CL 16:1_18:2_18:2_18:2

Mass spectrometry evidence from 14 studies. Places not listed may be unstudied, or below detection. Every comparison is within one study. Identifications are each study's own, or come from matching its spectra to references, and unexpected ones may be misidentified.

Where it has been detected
- liver (Mus musculus)  5 studies
- kidney (Mus musculus)  2 studies
- A549 cells (Homo sapiens)  1 study
- A549 cells (Homo sapiens with Rickettsia parkeri)  1 study
- adrenal gland (Mus musculus)  1 study
- brown adipose tissue (Mus musculus)  1 study
- skeletal muscle (Mus musculus)  1 study
- lung airways (Mus musculus)  1 study
- adipose tissue (Mus musculus)  1 study
- white adipose tissue (Mus musculus)  1 study
- liver tumor (Mus musculus)  1 study
- cerebrum (Mus musculus)  1 study

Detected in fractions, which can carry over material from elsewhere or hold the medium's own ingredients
- HEK293T cells, mitochondria (Homo sapiens)  1 study
- frontal cortex, extracellular vesicles (Homo sapiens)  1 study
- heart, mitochondria (Mus musculus)  1 study
- skeletal muscle, mitochondria (Mus musculus)  1 study

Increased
- linoleic acid (50 µM, 72 h) vs BSA vehicle [mitochondria-enriched fractions from human HEK293T cells expressing doxycycline-induced NDUFA1-EGFP]: 6.9× (n=6)